## Rattus norvegicus Protein FAM234B (Fam234b)

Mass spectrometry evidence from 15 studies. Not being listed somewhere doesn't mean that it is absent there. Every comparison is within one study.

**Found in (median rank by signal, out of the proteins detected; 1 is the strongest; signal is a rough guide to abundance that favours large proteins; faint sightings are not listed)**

INS-1 cells; rank 1500 of 5000 (1 study)
INS-1E cells; rank 2300 of 10000 (1 study)
cultured neuronal cells; rank 2500 of 6300 (1 study)
oligodendrocyte precursor cells; rank 1900 of 3400 (1 study)
INS-1 832/13 cells; rank 2200 of 3200 (1 study)
hippocampus; rank 3500 of 8000 (3 studies, 3400 to 3800)
spinal cord; rank 3000 of 5500 (2 studies, 2300 to 3700)
heart; rank 4000 of 6700 (1 study)
frontal cortex; rank 4500 of 6700 (1 study)
neurointermediate lobe of pituitary; rank 4800 of 7000 (1 study)

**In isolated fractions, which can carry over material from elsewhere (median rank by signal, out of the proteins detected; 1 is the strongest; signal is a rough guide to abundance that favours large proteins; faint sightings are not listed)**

L6 myoblasts, membranes; rank 810 of 6200 (1 study)
INS-1E cells, membranes; rank 1700 of 9300 (1 study)
INS-1E cells, nucleus; rank 2100 of 9300 (1 study)

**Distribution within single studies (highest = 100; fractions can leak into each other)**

fractions of INS-1E cells: nucleus 100, membranes 97, whole 70, cytoplasm 12

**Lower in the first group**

1 day of differentiation vs undifferentiated myoblasts, in membrane-enriched fraction of rat L6 myoblast cell line differentiated into myotubes: 1.3x (n=3)
3 days of differentiation vs undifferentiated myoblasts, in membrane-enriched fraction of rat L6 myoblast cell line differentiated into myotubes: 1.7x (n=3)
7-day myotubes vs undifferentiated myoblasts, in membrane-enriched fraction of rat L6 myoblast cell line differentiated into myotubes: 1.9x (n=3)

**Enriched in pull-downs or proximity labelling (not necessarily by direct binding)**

UV crosslinking vs no UV, after pacSph labelling, in streptavidin pull-downs of pacSph-labelled sphingolipid-protein complexes from Sgpl1-knockout rat Ins1E cells: 4.3x (n=4, technical repeats)

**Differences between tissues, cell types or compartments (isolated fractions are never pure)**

cytoplasm vs total lysate, in Rattus norvegicus INS-1E cells: 7.5x lower (n=3)